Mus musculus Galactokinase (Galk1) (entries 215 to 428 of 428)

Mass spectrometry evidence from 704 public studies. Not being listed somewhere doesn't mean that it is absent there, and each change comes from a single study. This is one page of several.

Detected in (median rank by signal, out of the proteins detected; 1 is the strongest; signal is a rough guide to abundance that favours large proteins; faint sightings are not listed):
superior mesenteric artery [#1200 of 2400 (1 study)]
mammary tumor cells [#1300 of 2800 (2 studies)]
retina [#1700 of 4800 (7 studies, 1300 to 2300)]
GT1-7 cells [#1500 of 3700 (1 study)]
neural stem cells [#1600 of 4000 (3 studies, 430 to 1800)]
prostate [#1400 of 3100 (2 studies, 1300 to 1500)]
right ventricle [#1800 of 4900 (3 studies, 1400 to 1800)]
colon [#1500 of 3700 (10 studies, middle half 1100 to 2000)]
cecum [#1700 of 4200 (1 study)]
B cells [#2200 of 6800 (2 studies, 1500 to 2900)]
Y1 cells [#1600 of 3400 (1 study)]
Hoxb8-FL cells [#1400 of 2600 (1 study)]
astrocytes [#2200 of 6800 (2 studies, 1200 to 3300)]
Pfa1 embryonic fibroblasts [#1200 of 1900 (1 study)]
renal proximal tubule cells [#1200 of 2000 (1 study)]
brown adipose tissue [#1900 of 4700 (8 studies, middle half 1900 to 2200)]
cortico-hippocampal neurons [#1800 of 3800 (1 study)]
bone marrow monocytes [#1800 of 4100 (1 study)]
lung neutrophils [#1800 of 4000 (2 studies, 1500 to 2100)]
blood myeloid cells [#2200 of 6000 (1 study)]
oocytes [#1800 of 3700 (3 studies, 1200 to 2100)]
back skin dermis [#1300 of 1900 (1 study)]
glomerular endothelial cells [#1800 of 4000 (1 study)]
macrophages [#2200 of 5500 (2 studies, 1900 to 2400)]
primary myoblasts [#2100 of 5000 (2 studies, 1300 to 2900)]
synovial fluid [#1300 of 2000 (1 study)]
RIL-175 cells [#1300 of 1900 (1 study)]
primary neurons [#2800 of 9200 (1 study)]
heart [#2000 of 4400 (22 studies, middle half 1600 to 2100)]
aortic root [#1500 of 2400 (1 study)]
ML-1 cells [#2500 of 7000 (1 study)]
kidney (Mus musculus with Mouse kidney parvovirus) [#1400 of 2100 (1 study)]
small intestine epithelium [#2000 of 4200 (2 studies, 1600 to 2400)]
brainstem [#2100 of 5000 (2 studies, 1200 to 3100)]
muscle [#1800 of 3500 (2 studies, 1400 to 2200)]
cortical cultures [#2000 of 4200 (1 study)]
kidney medullary cells [#2000 of 4200 (1 study)]
osteoclasts [#1800 of 3400 (1 study)]
cortical cultures (Mus musculus with Human alphaherpesvirus 1) [#2000 of 4100 (1 study)]
brain [#2300 of 5600 (37 studies, middle half 2000 to 2700)]
mast cells [#2500 of 6600 (1 study)]
circle of Willis [#1900 of 4000 (1 study)]
mesangial cells [#1800 of 3500 (1 study)]
forebrain [#2700 of 7600 (1 study)]
hepatocytes [#2300 of 5300 (4 studies, 780 to 3100)]
cortex [#2300 of 5400 (2 studies, 2000 to 2700)]
soleus muscle [#2200 of 4900 (4 studies, 1900 to 3100)]
corpus callosum [#2300 of 5100 (2 studies, 2200 to 2400)]
tendon [#1500 of 2300 (1 study)]
dorsal root ganglion [#2900 of 7900 (3 studies, 2300 to 3000)]
pulmonary artery smooth muscle cells [#1500 of 2200 (1 study)]
bone marrow-derived dendritic cells [#1700 of 2900 (2 studies, 1700 to 1800)]
cerebellum [#2600 of 6300 (6 studies, 1400 to 4200)]
hippocampus [#2300 of 4800 (29 studies, middle half 1900 to 2700)]
hippocampal neurons [#2800 of 7300 (2 studies, 1900 to 3700)]
hypothalamus [#2300 of 5000 (8 studies, middle half 1500 to 2500)]
tibialis anterior muscle [#1800 of 3000 (1 study)]
cortical thymic epithelial cells [#1800 of 2900 (1 study)]
inhibitory forebrain neurons [#2000 of 3800 (1 study)]
skeletal muscle [#2200 of 4600 (5 studies, 1300 to 3200)]
cerebral cortex [#2500 of 5600 (12 studies, middle half 1800 to 2700)]
cortical neurons [#2500 of 5500 (7 studies, 2100 to 3600)]
thalamus [#3200 of 8800 (1 study)]
cortical GFP-negative cells [#2300 of 3900 (2 studies, 2200 to 2300)]
alveolar macrophages [#2300 of 4000 (1 study)]
cortical neurons (Mus musculus with West Nile virus) [#2500 of 4800 (1 study)]
diaphragm [#2900 of 6100 (1 study)]
sperm [#2500 of 4600 (2 studies, 2000 to 3000)]
MutuDC cells [#3100 of 6400 (1 study)]
striatum [#2900 of 5700 (7 studies, 1200 to 4400)]
mixed forebrain culture [#2200 of 3300 (1 study)]
prefrontal cortex [#3000 of 5600 (4 studies, 2700 to 3400)]
olfactory bulb [#2500 of 3600 (3 studies, 1400 to 4300)]
spinal cord neural stem cells [#3100 of 5400 (1 study)]
dentate gyrus [#2900 of 4700 (1 study)]
colon epithelial cells [#3700 of 6800 (3 studies, 1800 to 4400)]
forebrain excitatory neurons [#3200 of 4700 (1 study)]
liver-recruited macrophages [#3200 of 4600 (1 study)]
pancreatic islets [#4100 of 5900 (5 studies, 930 to 5900)]
colon epithelium (Mus musculus with Citrobacter rodentium) [#4300 of 6300 (1 study)]
mammary xenograft tumor (Homo sapiens with Mus musculus) [#5400 of 8300 (1 study)]

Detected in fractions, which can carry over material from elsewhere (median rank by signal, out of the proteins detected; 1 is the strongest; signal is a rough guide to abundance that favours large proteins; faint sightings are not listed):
Melan-A cells, extracellular vesicles [#37 of 830 (1 study)]
67NR cells, extracellular vesicles [#46 of 510 (1 study)]
C2C12 cells, extracellular vesicles [#87 of 540 (1 study)]
small intestinal epithelial cells, cytosol [#270 of 4900 (1 study)]
bone marrow, cytoplasm [#380 of 7300 (1 study)]
cultured cancer cell lines, extracellular vesicles [#170 of 1400 (1 study)]
stem cells, chromatin [#360 of 4300 (1 study)]
liver, extracellular matrix [#310 of 2800 (1 study)]
Engelbreth-Holm-Swarm sarcoma, extracellular matrix [#290 of 1600 (1 study)]
C2C12 cells, cytoplasm [#630 of 6900 (1 study)]
embryonic stem cells, nucleus [#500 of 4200 (1 study)]
embryonic stem cells, cytosol [#460 of 3300 (1 study)]
mesothelial cells, cytosol [#540 of 4200 (1 study)]
epiblast stem cells, chromatin [#540 of 4000 (1 study)]
liver, post-nuclear supernatant [#540 of 3800 (1 study)]
early differentiated embryonic stem cells, chromatin [#600 of 4200 (1 study)]
hepatic stellate cells, cytosol [#520 of 3100 (1 study)]
liver, cytoplasm [#890 of 6600 (1 study)]
cancer-associated fibroblasts, culture medium [#660 of 3400 (1 study)]
T-cell blasts, T-cell immunological synaptosomes [#680 of 3300 (1 study)]
liver, nuclear extract [#950 of 6500 (1 study)]
embryonic fibroblasts, cytoplasm [#530 of 2000 (1 study)]
MH-S cells, extracellular vesicles [#890 of 4300 (1 study)]
cortical neuron neurites, neurites [#920 of 4500 (1 study)]
E0771 LM2 cells, plasma membrane [#800 of 3300 (1 study)]
lung, extracellular vesicles [#840 of 3600 (1 study)]
brain endothelial cells, extracellular vesicles [#1000 of 4900 (1 study)]
bone marrow neutrophils, neutrophil extracellular traps [#1000 of 4600 (1 study)]
primary myoblasts, cytoplasm [#960 of 3800 (1 study)]
kidney, nuclear extract [#1400 of 7200 (1 study)]
liver, membranes [#1000 of 3500 (1 study)]
bone marrow neutrophils, neutrophil extracellular traps (Mus musculus with SFTS virus) [#1200 of 4200 (1 study)]
heart left ventricle, soluble fraction [#1300 of 5500 (1 study)]
embryonic stem cells, chromatin [#1700 of 7900 (1 study)]
cortical neuron soma, soma [#1400 of 5800 (1 study)]
hippocampus, cytosol [#1800 of 7800 (1 study)]
cerebral cortex, cytosol [#1800 of 8200 (1 study)]
brain microvessels, microvascular fragments [#2000 of 9100 (1 study)]
lung, nuclear extract [#1900 of 7400 (1 study)]
bone marrow, membranes [#2300 of 8500 (1 study)]

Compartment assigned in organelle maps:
cytosol [kidney, liver, E14TG2a cells]

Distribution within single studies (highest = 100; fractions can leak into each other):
blastocyst 100, morula 35, 8-cell embryo 10, 1-cell embryo 10
liver 100, kidney 78, brain 39
thymus 100, spleen 29, lung 12, kidney 10
blastocyst 100, morula 70, 8-cell embryo 53, late 2-cell embryo 42, down to late 1-cell embryo 33
BV-2 cells 100, cultured microglia 52, microglia 35
liver 100, kidney 63, brain 38
liver 100, stomach 78, kidney 72, lung 55, down to skeletal muscle 14
fractions of neural stem cells: cytosol 100, whole 49, nucleus 5
fractions of 4T1 cells: large extracellular vesicles 100, small extracellular vesicles 98, 2800 g pellet 45, blebbisomes 39, down to motile vesicles 12

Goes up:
trametinib plus nintedanib (3 days) vs untreated — secreted proteins in concentrated culture supernatant of mouse 9091 pancreatic cancer cells — 3.1× (n=3)
trametinib plus nintedanib (7 days) vs untreated — secreted proteins in concentrated culture supernatant of mouse 9091 pancreatic cancer cells — 2× (n=3)
TLR9 ligand added vs none, in wild-type B cells stimulated with anti-IgM and anti-CD40 — splenic CD23+ B cells from mice, purified and stimulated in vitro — 2× (n=4)
TLR9 ligand added vs none, in Rock1 knockout B cells stimulated with anti-IgM and anti-CD40 — splenic CD23+ B cells from mice, purified and stimulated in vitro — 2.1× (n=4)
anti-CD40 + IL-4 (40 h) vs naive — B cells purified from lymph nodes of adult C57BL/6 mice — 2.4× (n=3)
anti-IgM (40 h) vs naive — B cells purified from lymph nodes of adult C57BL/6 mice — 1.8× (n=3)
anti-IgM + anti-CD40 (40 h) vs naive — B cells purified from lymph nodes of adult C57BL/6 mice — 2.5× (n=3)
anti-IgM + anti-CD40 + IL-4 (40 h) vs naive — B cells purified from lymph nodes of adult C57BL/6 mice — 3.5× (n=3)
anti-IgM + IL-4 (40 h) vs naive — B cells purified from lymph nodes of adult C57BL/6 mice — 3.3× (n=3)
blastocyst vs full-grown oocyte — blastocysts from C57BL/6J female x PWK/PhJ male mice, cultured in vitro from 8-cell embryos vs full-grown oocytes of C57BL/6J female mice — 5.5× (n=2)
CD3/CD28 stimulation for 48 h vs not stimulated, Foxk1 knockout — CD8+ T cells from wild-type mice — 1.7× (n=4)
day 3 vs day 0 of reprogramming, CYLD-deficient — mouse embryonic fibroblasts and early iPSC colonies during reprogramming with Yamanaka factors — 2.9× (n=3)
48 h of epiblast-like cell induction vs untreated — mouse embryonic stem cells (E14TG2a) differentiated towards epiblast-like cells — 2.3× (n=4)
72 h of epiblast-like cell induction vs untreated — mouse embryonic stem cells (E14TG2a) differentiated towards epiblast-like cells — 2.8× (n=4)
serum/LIF steady state vs 2iL ground state — mouse E14Tg2a embryonic stem cells — 1.7× (n=3)
epiblast-like stem cells (72 h) vs 2iL ground state — mouse E14Tg2a embryonic stem cells — 1.7× (n=3)
2iL to serum/LIF for 7 days vs 2iL — mouse E14Tg2a embryonic stem cells — 2.3× (n=3)
PD0325901 only (CHIR99021 withdrawn) for 3 days vs 2iL — mouse E14Tg2a embryonic stem cells — 1.5× (n=3)
hypoxia (2% O2, 48 h) vs normoxia (20% O2) — mouse E14 embryonic stem cells cultured without feeders — 1.7× (n=2)
hypoxia (2% O2, 7 days) vs normoxia (20% O2) — mouse E14 embryonic stem cells cultured without feeders — 1.9× (n=2)
epiblast-like cells (48 h differentiation) vs naive embryonic stem cells, both wild type — epiblast-like cells differentiated for 48 h from mouse J1 embryonic stem cells vs naive mouse J1 embryonic stem cells cultured in 2i/LIF — 1.7× (n=3)
heterozygous Chchd10 mutant knock-in vs wild type — heart tissue of mice — 1.3× (n=4)
Rbm20 P635L knock-in vs wild type — NP-40 soluble fraction of left ventricles of 14-17 week old mice — 1.3× (n=6)
Rbm20 R636Q knock-in vs wild type — NP-40 soluble fraction of left ventricles of 14-17 week old mice — 1.4× (n=6)
MYC-driven hepatocellular carcinoma (MYC on) vs normal liver (MYC off) — liver of LAP-tTA/tetO-MYC mice — 2.9× (n=9)
day 21 vs day 7 of osteogenic differentiation — matrix vesicles isolated from extracellular matrix of MC3T3-E1 mouse osteoblast cultures — 1.6× (n=3)
8F mini-oocytes (day 21) vs in vivo fully grown oocytes — oocyte-like cells (mini-oocytes) induced in culture from mouse embryonic stem cells vs fully grown oocytes collected from ovaries of mice — 4.5× (n=3)
24 h activation with anti-CD3/CD28 vs resting, young mice — naive CD4+ T cells purified from spleens of mice — 1.6× (n=3)
beta-cell Vps41 knockout vs floxed control — pancreatic islets of female mice — 2.8× (n=3)
24 h 2D culture of primary hepatocytes vs whole liver — primary hepatocytes isolated from liver of adult male C57BL/6NTac mice and 2D-cultured vs liver of adult male C57BL/6NTac mice — 1.7× (n=8)
rod-specific Vhl knockout vs control — outer nuclear layer of retinas from 2.5-month-old mice — 1.7× (n=6)

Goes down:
Cmtr1 conditional knockout vs control — naive CD4 T cells from mouse lymph nodes, FACS sorted and activated for 20 h on plate-bound anti-CD3 and anti-CD28 — 1.3× (n=4)
high-fat diet vs regular chow diet, 6 months — aorta of Ldlr-deficient mice — 2.1× (n=4)
leukemia with heterozygous mutant IL7R vs control pro/pre-B cells — sorted CD45-intermediate B220-intermediate IgM-negative pro- and pre-B cell precursors from bone marrow of mice — 1.6× (n=3)
4 weeks vs 1 week of age — brain of C57BL/6J mice — 1.6× (n=9)
Acly shRNA knockdown vs control — mouse C3H10T1/2 cells — 1.5× (n=3)
CD3/CD28 activation for 24 h vs non-stimulated, empty vector — primary CD4+ T cells from mice transduced with an empty vector — 1.6× (n=4)
CD3/CD28 activation for 48 h vs non-stimulated, empty vector — primary CD4+ T cells from mice transduced with an empty vector — 2.3× (n=4)
NAE1 knockout vs wild type — activated CD8+ T cells from mice — 1.7× (n=4)
wild-type C. rodentium-attached cells (6 dpi) vs uninfected — EpCAM+ colonic epithelial cells sorted from distal colon of C57BL/6 mice — 2.9× (n=3)
CRM12 C. rodentium-attached cells (6 dpi) vs uninfected — EpCAM+ colonic epithelial cells sorted from distal colon of C57BL/6 mice — 2.4× (n=3)
C. rodentium-attached vs non-attached cells, wild-type infection at 6 dpi — EpCAM+ colonic epithelial cells sorted from distal colon of C57BL/6 mice — 1.6× (n=3)
C. rodentium-attached vs non-attached cells, CRM12 infection at 6 dpi — EpCAM+ colonic epithelial cells sorted from distal colon of C57BL/6 mice — 1.6× (n=3)
NOD vs B6 strain background — mouse embryonic stem cell lines cultured in 2i medium without feeders — 1.3× (n=9)
48 h vs 0 h — mouse embryonic stem cell-derived gastruloids — 1.6× (n=3)
72 h vs 0 h — mouse embryonic stem cell-derived gastruloids — 2.2× (n=3)
96 h vs 0 h — mouse embryonic stem cell-derived gastruloids — 1.6× (n=3)
wild-type Citrobacter rodentium infection vs uninfected — intestinal epithelial cells isolated from the colon of mice — 1.7× (n=2)
4 weeks vs 1 week of age — liver of C57BL/6J mice — 3× (n=10)
p62 T352A knock-in vs p62 wild type, both with hepatocyte Atg7 knockout — cytoplasmic fraction of livers from 3-month-old C57BL/6 mice — 1.5×
long-acting glucagon analogue vs vehicle, wild type on high-fat diet — liver of mice — 1.5× (n=4)
osmotic stress (sucrose 450 mosm/L, 24 h) vs control medium, both mock transfected — mouse embryonic fibroblast (MEF) cells — 1.8× (n=5)
osmotic stress (sucrose 450 mosm/L, 24 h) vs control medium, both Bpgm knockdown — mouse embryonic fibroblast (MEF) cells — 1.7× (n=5)
valinomycin vs vehicle — mouse NIH-3T3 fibroblasts — 2.2× (n=3)
postnatal day 5 vs day 2 — oocytes isolated from mouse ovaries — 1.5× (n=6)
postnatal day 15 vs day 10 — oocytes isolated from mouse ovaries — 1.7× (n=6)
zygotene vs leptotene spermatocytes — sorted male germ cells from mouse testis — 1.6× (n=3)
high-fat diet in low responders vs control diet — visceral white adipose tissue of adult male C57BL/6 mice — 1.7× (n=6)

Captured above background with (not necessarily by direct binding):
10 µM sterculic acid vs vehicle, no LPS — streptavidin pull-downs of biotin-tetrazine clicked proteins from mouse DC2.4 dendritic cells — 2× (n=3)
10 µM sterculic acid vs vehicle, both after 100 ng/mL LPS for 24 h — streptavidin pull-downs of biotin-tetrazine clicked proteins from mouse DC2.4 dendritic cells — 2.2× (n=3)
anti-GR pull-down vs IgG pull-down, in wild-type cells — anti-GR ChIP pull-downs from mouse embryonic fibroblasts — quantified only in wild-type GR (n=3)

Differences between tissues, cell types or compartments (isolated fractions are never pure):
MoVes vs small EVs — extracellular vesicles from mouse 4T1 breast cancer cells — 7.1× lower (n=3)
MoVes vs large EVs — extracellular vesicles from mouse 4T1 breast cancer cells — 9.4× lower (n=3)
brain capillary fraction vs whole brain lysate — Mus musculus — 1.8× lower (n=4)
GFP-positive interneurons vs GFP-negative cells, both sham — Mus musculus — 1.9× lower (n=6)
nuclear extract vs cytosolic fraction — fractions of E14 mouse embryonic stem cells — 7.3× lower (n=2)
BFP-positive vs reporter-negative cells — FACS-sorted cells from mouse embryonic stem cell-derived gastruloids — 1.7× higher (n=3)
kidney vs brain — Mus musculus — 2× higher (n=2)
kidney vs brain — Mus musculus — 1.7× higher (n=2)
kidney vs liver, ZT4 — Mus musculus nuclear extract — 1.6× lower (n=3)
kidney vs liver, ZT10 — Mus musculus nuclear extract — 1.6× lower (n=3)
liver vs brain — Mus musculus — 2.5× higher (n=2)
liver vs brain — Mus musculus — 2.6× higher (n=2)
lung vs liver, ZT7 — Mus musculus nuclear extract — 2.2× lower (n=3)
lung vs liver, ZT10 — Mus musculus nuclear extract — 3.8× lower (n=3)
nucleus vs whole cell input — mouse neural stem cells — 10× lower (n=4)
nucleus vs cytosol — mouse neural stem cells — 22× lower (n=4)
pDC vs cDC1 — Mus musculus — 3.7× higher (n=4)
pDC vs cDC2 — Mus musculus — 3.1× higher (n=4)
right atrium vs right ventricle — heart tissue of mice — 1.6× higher (n=3)
exosomes vs parental cell lysate — Mus musculus T-cell blasts — 2.5× lower (n=3)
thymus vs spleen — Mus musculus — 3× higher (n=3)

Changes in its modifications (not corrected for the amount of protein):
S230 phosphorylation (Q9R0N0): ruxolitinib and EPO vs EPO alone, wild-type JAK2 — mouse Ba/F3 pro-B cells expressing JAK2 — 1.6× lower (n=4)